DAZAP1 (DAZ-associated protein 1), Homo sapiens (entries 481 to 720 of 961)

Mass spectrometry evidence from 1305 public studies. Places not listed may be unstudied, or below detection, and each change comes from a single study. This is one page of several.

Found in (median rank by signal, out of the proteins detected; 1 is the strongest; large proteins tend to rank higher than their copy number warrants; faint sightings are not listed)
* CFPAC-1 cells [no. 970 of 2200 (2 studies, 810 to 1100)]
* oral squamous cell carcinoma [no. 1400 of 4600 (1 study)]
* patient-derived tumoroids [no. 1700 of 6600 (1 study)]
* colorectal adenoma [no. 1500 of 5200 (2 studies, 1100 to 1900)]
* HCA2 fibroblasts [no. 920 of 2000 (1 study)]
* iPSC-derived podocytes [no. 1200 of 3400 (1 study)]
* mesenchymal stem cells [no. 1700 of 6300 (3 studies, 1200 to 2400)]
* dermal microvascular endothelial cells [no. 1700 of 6700 (2 studies, 730 to 2700)]
* BxPC-3 cells [no. 1200 of 3300 (3 studies, 700 to 1200)]
* Capan-2 cells [no. 1000 of 2400 (3 studies, 710 to 1700)]
* A1847 cells [no. 1400 of 4400 (1 study)]
* HPAC cells [no. 1000 of 2400 (3 studies, 700 to 1300)]
* iPSC-derived microglia [no. 1400 of 4800 (4 studies, 940 to 1600)]
* UPMD2 cells [no. 1200 of 3200 (1 study)]
* dermal lymphatic endothelial cells [no. 1400 of 4600 (1 study)]
* MDA-MB-435 cells [no. 950 of 2000 (1 study)]
* kidney endothelial cells [no. 2000 of 8500 (1 study)]
* bladder cancer cell lines [no. 1500 of 4900 (1 study)]
* urothelial cells [no. 1800 of 7500 (1 study)]
* internal thoracic artery endothelial cells [no. 1200 of 3000 (1 study)]
* neuroblastoma cells [no. 1100 of 2700 (2 studies)]
* A549-hACE2 cells (Homo sapiens with Severe acute respiratory syndrome coronavirus 2) [no. 1700 of 6700 (1 study)]
* NB4 cells [no. 1500 of 4900 (2 studies, 1400 to 1600)]
* astrocytes (Homo sapiens with Human immunodeficiency virus 1 with Severe acute respiratory syndrome coronavirus 2) [no. 1600 of 5600 (1 study)]
* CD4+ CAR-T cells [no. 1500 of 5100 (1 study)]
* HFFF-TERT fibroblasts [no. 1800 of 6900 (2 studies, 1400 to 2100)]
* placental villi (Homo sapiens with Zika virus) [no. 1200 of 3200 (1 study)]
* urothelial cells (Homo sapiens with BK polyomavirus) [no. 1900 of 7500 (1 study)]
* olfactory neuroepithelial cells [no. 1200 of 2900 (1 study)]
* pancreatic islets [no. 1800 of 6900 (1 study)]
* white matter [no. 1800 of 6900 (1 study)]
* tumor pericytes [no. 1600 of 5600 (1 study)]
* A673 cells [no. 1700 of 5900 (2 studies, 1300 to 2000)]
* pancreatic stellate cells [no. 1100 of 2800 (2 studies, 860 to 1400)]
* iPSC-derived midbrain progenitor cells [no. 1800 of 6700 (1 study)]
* pelvis [no. 1600 of 5400 (1 study)]
* bone marrow mesenchymal stromal cells [no. 1500 of 4800 (2 studies, 1100 to 1900)]
* AGS cells [no. 1600 of 5300 (3 studies, 620 to 1900)]
* N/TERT-1 keratinocytes [no. 1800 of 6900 (1 study)]
* pancreatic tumor [no. 1600 of 5100 (4 studies, 1400 to 1900)]
* ovarian tumor [no. 1900 of 7300 (3 studies, 1300 to 2000)]
* HLE-B3 cells [no. 1500 of 4600 (1 study)]
* embryoid bodies [no. 1900 of 7200 (1 study)]
* KGN cells [no. 1400 of 4100 (3 studies, 1200 to 1600)]
* SiHa cells (Homo sapiens with Human papillomavirus type 16) [no. 1400 of 3900 (1 study)]
* Huh7 cells (Homo sapiens with Severe acute respiratory syndrome coronavirus 2) [no. 1700 of 5900 (2 studies, 1500 to 1900)]
* placental villi [no. 1300 of 3200 (1 study)]
* CHLA-266 cells [no. 1200 of 2700 (1 study)]
* subcutaneous adipose tissue [no. 1400 of 3900 (3 studies, 530 to 1600)]
* iPSC-derived macrophages [no. 1600 of 5300 (3 studies, 1300 to 2100)]
* synovial fibroblasts [no. 1400 of 4100 (2 studies, 840 to 2000)]
* cardiac endothelial cells [no. 2000 of 8400 (1 study)]
* 3D intestinal model [no. 730 of 1100 (1 study)]
* anus [no. 1100 of 2600 (1 study)]
* lung [no. 1500 of 4700 (7 studies, 870 to 2700)]
* OCI-Ly1 cells [no. 2000 of 7900 (1 study)]
* HCC1937 cells [no. 1400 of 4100 (1 study)]
* A549-hACE2 cells [no. 1800 of 6700 (1 study)]
* SET-2 cells [no. 1700 of 5900 (1 study)]
* stratum corneum [no. 1300 of 3500 (1 study)]
* SeAx cells [no. 1300 of 3500 (1 study)]
* HFFF-TERT fibroblasts (Homo sapiens with Vaccinia virus) [no. 1900 of 6900 (2 studies, 1600 to 2200)]
* lymphoblastoid cells [no. 1300 of 3600 (2 studies, 1300 to 1400)]
* UM-UC-3 cells [no. 1400 of 4100 (2 studies, 1200 to 1700)]
* KM12 cells [no. 1700 of 5500 (2 studies, 850 to 2500)]
* aortic valve [no. 1400 of 3800 (1 study)]
* naive pluripotent stem cells [no. 1500 of 4300 (1 study)]
* lung endothelial cells [no. 2100 of 8500 (1 study)]
* iPSC-derived midbrain dopaminergic neurons [no. 1900 of 6800 (2 studies, 1600 to 2100)]
* U2OS cells [no. 1600 of 4800 (18 studies, middle half 1000 to 2300)]
* glioblastoma primary cells [no. 1300 of 3200 (1 study)]
* iPSC-derived astrocytes [no. 1900 of 6800 (4 studies, 1100 to 4000)]
* giant cell tumor of bone cells [no. 1900 of 7000 (1 study)]
* HPAF-II cells [no. 1400 of 3800 (2 studies, 760 to 2100)]
* 293T cells (Homo sapiens with Severe acute respiratory syndrome coronavirus 2) [no. 2000 of 7600 (1 study)]
* skeletal muscle myotubes [no. 1400 of 3400 (2 studies, 960 to 1700)]
* proximal tubular epithelial cells [no. 1800 of 6400 (1 study)]
* PC-3 and PC-3M cells [no. 1200 of 2600 (1 study)]
* HGEK-16 gingival keratinocytes [no. 1300 of 3100 (1 study)]
* triple-negative breast cancer cells [no. 1100 of 2300 (1 study)]
* right atrial appendage [no. 1500 of 3900 (1 study)]
* CaOV3 cells [no. 1700 of 5000 (1 study)]
* trophoblast stem cells [no. 1700 of 5200 (2 studies, 1200 to 2200)]
* astrocytes (Homo sapiens with Severe acute respiratory syndrome coronavirus 2) [no. 1800 of 5600 (1 study)]
* esophageal epithelium [no. 1200 of 2500 (1 study)]
* menstrual blood-derived mesenchymal stem cells [no. 840 of 1300 (1 study)]
* midbrain organoids [no. 1600 of 4400 (2 studies, 950 to 2200)]
* UMRC-2 cells [no. 1200 of 2400 (1 study)]
* exocrine pancreas [no. 1800 of 5800 (2 studies, 1700 to 2000)]
* RD cells (Homo sapiens with Enterovirus A71) [no. 1200 of 2600 (1 study)]
* SW480 and SW620 cells [no. 1400 of 3700 (1 study)]
* osteosarcoma cells [no. 2000 of 7100 (1 study)]
* 3D intestinal model (Homo sapiens with Entamoeba histolytica) [no. 840 of 1200 (1 study)]
* thyroid [no. 1100 of 2000 (2 studies, 930 to 1200)]
* colorectal tumor [no. 1500 of 4000 (5 studies, 980 to 1700)]
* primary hepatocytes [no. 1800 of 5400 (2 studies, 1700 to 1800)]
* HGEK-16 gingival keratinocytes (Homo sapiens with Aggregatibacter aphrophilus) [no. 1400 of 3300 (1 study)]
* glomeruli [no. 1500 of 4000 (2 studies, 1300 to 1700)]
* cortical organoids [no. 1700 of 4900 (3 studies, 1700 to 2100)]
* meibomian gland carcinoma cells [no. 1500 of 3800 (1 study)]
* colon [no. 1600 of 4300 (7 studies, 730 to 2700)]
* epidermal keratinocytes [no. 1300 of 2900 (3 studies, 630 to 2500)]
* paraganglioma [no. 1400 of 3500 (1 study)]
* JJN-3 cells [no. 2300 of 8400 (1 study)]
* LGG275 astrocytoma cells [no. 1800 of 5300 (1 study)]
* T24 cells [no. 1600 of 4400 (4 studies, 410 to 2000)]
* cerebellum [no. 1500 of 3700 (3 studies, 870 to 2000)]
* blood neutrophils [no. 1600 of 3900 (8 studies, middle half 1200 to 1700)]
* cancer-associated fibroblasts [no. 2000 of 6700 (2 studies, 1100 to 3000)]
* high-grade glioma [no. 1700 of 4600 (1 study)]
* endothelial cells [no. 1600 of 4300 (1 study)]
* ileum [no. 1500 of 3500 (1 study)]
* MEL202 R625G-DEG cells [no. 2200 of 7900 (1 study)]
* stem cell-derived islets [no. 1700 of 4700 (1 study)]
* cortical neurons [no. 1200 of 2200 (1 study)]
* renal proximal tubular epithelial cells (Homo sapiens with BK polyomavirus) [no. 2200 of 7500 (1 study)]
* iPSC-derived retinal pigment epithelium [no. 2200 of 7600 (1 study)]
* HepaRG cells [no. 1200 of 2200 (3 studies, 1100 to 1300)]
* OE19 cells [no. 1500 of 3200 (1 study)]
* epidermis [no. 1300 of 2600 (1 study)]
* carotid artery [no. 1200 of 2200 (1 study)]
* pluripotent stem cell-derived neurons [no. 1600 of 4100 (1 study)]
* SW1990 cells [no. 2200 of 7000 (1 study)]
* renal proximal tubular epithelial cells [no. 2200 of 7500 (1 study)]
* kidney tubules [no. 1800 of 5000 (1 study)]
* pancreatic neuroendocrine neoplasm [no. 2200 of 7000 (1 study)]
* BT-549 cells [no. 2000 of 5900 (4 studies, 1100 to 4100)]
* liver [no. 1800 of 4800 (18 studies, middle half 1500 to 2000)]
* NCI-H1568 cells [no. 2200 of 7200 (1 study)]
* 1BR3-hTERT cells [no. 2300 of 7400 (1 study)]
* frontal cortex [no. 1700 of 4100 (3 studies, 1400 to 2400)]
* SKOV3-IP1 cells [no. 2100 of 6300 (1 study)]
* HPNE cells [no. 1900 of 4900 (1 study)]
* exocrine pancreas parenchyma [no. 1300 of 2500 (1 study)]
* NCI-H292 cells [no. 1200 of 2000 (1 study)]
* myoblasts [no. 1500 of 3400 (1 study)]
* Patu-T cells [no. 1400 of 2800 (1 study)]
* ERα-CALUX cells [no. 1800 of 4700 (1 study)]
* MDA-MB-415 cells [no. 1700 of 4000 (1 study)]
* vertebra [no. 2000 of 5700 (1 study)]
* H1792 cells [no. 1500 of 2900 (1 study)]
* adrenal medulla [no. 1300 of 2400 (1 study)]
* left ventricle [no. 2000 of 5600 (4 studies, 1500 to 2500)]
* SaOS-2 cells [no. 2300 of 7000 (1 study)]
* urothelial tumoroids [no. 1700 of 3800 (1 study)]
* thoracic aorta [no. 2200 of 6800 (1 study)]
* MFM223 and MDA-MB-231 cells [no. 2300 of 6900 (1 study)]
* bile duct [no. 1900 of 4600 (1 study)]
* hESC-derived organoids [no. 2300 of 7200 (1 study)]
* OCI cells [no. 1500 of 2900 (1 study)]
* ovary [no. 1700 of 3600 (2 studies, 1500 to 1800)]
* pheochromocytoma cells [no. 1700 of 3600 (1 study)]
* transplanted colon organoids [no. 1900 of 4700 (1 study)]
* kidney [no. 1500 of 3000 (5 studies, 760 to 2300)]
* Expi293F cells [no. 1600 of 3400 (1 study)]
* HFF-1 cells [no. 1900 of 4700 (4 studies, 980 to 2600)]
* TEX cells [no. 2300 of 6800 (1 study)]
* type 2 skeletal muscle fibers [no. 1200 of 1900 (1 study)]
* adipocytes [no. 1600 of 3000 (1 study)]
* HGEK-16 gingival keratinocytes (Homo sapiens with Aggregatibacter actinomycetemcomitans) [no. 1600 of 3300 (1 study)]
* stem cell-derived cardiomyocyte aggregates [no. 1800 of 4000 (1 study)]
* femoral artery [no. 1700 of 3600 (1 study)]
* breast [no. 2200 of 5900 (3 studies, 1300 to 2300)]
* A549 cells (Homo sapiens with Influenza A virus) [no. 2400 of 7100 (4 studies, 1900 to 3300)]
* blood [no. 1700 of 3400 (1 study)]
* hepatocyte-like cells [no. 1600 of 3300 (1 study)]
* pancreas [no. 1500 of 2600 (5 studies, 680 to 1900)]
* pancreatic tumor epithelium [no. 1600 of 3200 (1 study)]
* metastatic pancreatic ductal adenocarcinoma tumor [no. 2400 of 7000 (1 study)]
* adrenal gland [no. 2400 of 6900 (2 studies, 2100 to 2700)]
* cerebral cortex [no. 2300 of 6200 (2 studies, 1500 to 3100)]
* type 1 skeletal muscle fibers [no. 1300 of 1900 (1 study)]
* heart left ventricle [no. 2200 of 5600 (2 studies, 1200 to 3100)]
* osteoblasts [no. 2500 of 7100 (1 study)]
* macrophages [no. 1800 of 3900 (1 study)]
* iPSC-derived dopaminergic neurons [no. 2700 of 8800 (1 study)]
* placenta [no. 1500 of 2500 (1 study)]
* VL-17A cells [no. 2300 of 6100 (1 study)]
* glomerulus [no. 1300 of 1900 (1 study)]
* coronary artery smooth muscle cells [no. 1800 of 3600 (2 studies, 1600 to 1900)]
* skin [no. 1700 of 3400 (7 studies, 1000 to 2500)]
* HCCLM3 cells [no. 2300 of 5800 (1 study)]
* heart [no. 1900 of 4200 (3 studies, 1600 to 2000)]
* lung tumor [no. 2100 of 4700 (5 studies, 1100 to 3600)]
* SNU-C5 cells (Homo sapiens with Escherichia coli) [no. 2900 of 9100 (1 study)]
* Tig120 fibroblasts [no. 1800 of 3500 (1 study)]
* THP-1 macrophages (Homo sapiens with Vaccinia virus) [no. 2500 of 7200 (1 study)]
* NCI-H838 cells [no. 1700 of 3100 (1 study)]
* iris [no. 1600 of 2800 (1 study)]
* monocytes (Homo sapiens with Zika virus) [no. 1600 of 2800 (1 study)]
* stem cell-derived cerebral organoids [no. 2300 of 5600 (1 study)]
* left atrium [no. 2200 of 5300 (1 study)]
* MDA-MB-468 cells [no. 2300 of 5600 (5 studies, 800 to 3600)]
* SUM159PT cells [no. 2300 of 5600 (5 studies, 1500 to 3500)]
* myoblasts (Homo sapiens with Zika virus) [no. 1800 of 3300 (1 study)]
* brain [no. 2300 of 5500 (2 studies, 1200 to 3400)]
* ABC-1 cells [no. 1800 of 3300 (1 study)]
* parietal cortex [no. 1900 of 3700 (1 study)]
* RMG-1 cells [no. 1600 of 2500 (1 study)]
* SNU-C5 cells [no. 2800 of 8000 (1 study)]
* cancer cell lines [no. 2600 of 6900 (2 studies)]
* testis [no. 1900 of 3900 (2 studies, 520 to 3400)]
* HFFF-TERT fibroblasts (Homo sapiens with Human betaherpesvirus 5) [no. 2600 of 7000 (2 studies, 2200 to 3000)]
* induced neurons [no. 2400 of 5900 (5 studies, 990 to 4000)]
* GSC456 glioblastoma stem cells [no. 2600 of 7000 (1 study)]
* skeletal muscle [no. 1800 of 3200 (5 studies, 1400 to 2800)]
* A549 cells (Homo sapiens with Simian adenovirus Y25 with Severe acute respiratory syndrome coronavirus 2) [no. 2500 of 6400 (1 study)]
* valve interstitial cells [no. 2700 of 7600 (1 study)]
* tumor interstitial fluid [no. 1500 of 2200 (1 study)]
* OMM2.5 cells [no. 1800 of 3400 (1 study)]
* cultured breast cell line [no. 2600 of 6900 (1 study)]
* kidney tubulointerstitium [no. 2600 of 6800 (1 study)]
* hippocampal graft (Homo sapiens with Mus musculus) [no. 2800 of 7600 (1 study)]
* dentate gyrus [no. 2200 of 4900 (1 study)]
* CHME3 cells [no. 2000 of 3800 (1 study)]
* prostate [no. 1600 of 2500 (3 studies, 1300 to 2500)]
* neutrophils [no. 1800 of 3200 (3 studies, 1100 to 2300)]
* left ventricle myocardium [no. 1700 of 2800 (1 study)]
* choroid plexus organoids [no. 2600 of 6300 (1 study)]
* hepatocyte spheroids [no. 1800 of 3200 (3 studies, 1300 to 2300)]
* blood platelets [no. 2100 of 4100 (1 study)]
* right atrium [no. 2400 of 5200 (2 studies, 2100 to 2700)]
* RC-K8 cells [no. 3000 of 7800 (1 study)]
* ovarian carcinoma [no. 2200 of 4400 (1 study)]
* cartilage chondrocytes [no. 1900 of 3100 (1 study)]
* low-grade serous ovarian cancer cells [no. 2000 of 3400 (1 study)]
* OKF6/TERT1 cells [no. 2200 of 4100 (1 study)]
* Huh7 cells (Homo sapiens with SARS coronavirus) [no. 2800 of 6500 (1 study)]
* olfactory mucosa [no. 2000 of 3300 (1 study)]
* soleus muscle [no. 2100 of 3600 (1 study)]
* cervical squamous cell carcinoma cells [no. 2800 of 6300 (1 study)]
* kidney cortex [no. 2400 of 4600 (2 studies, 1900 to 2900)]
* perirhinal cortex [no. 2500 of 4900 (1 study)]
* sonicate fluid [no. 1800 of 2700 (1 study)]
* occipital cortex [no. 2200 of 3800 (1 study)]
* skull [no. 2500 of 5100 (1 study)]
* hepatocytes [no. 2300 of 4100 (7 studies, 1300 to 2700)]
* brown adipocytes [no. 2000 of 3100 (1 study)]
* skin-derived mast cells [no. 2300 of 4100 (1 study)]
* honeycomb cyst airway [no. 2100 of 3500 (1 study)]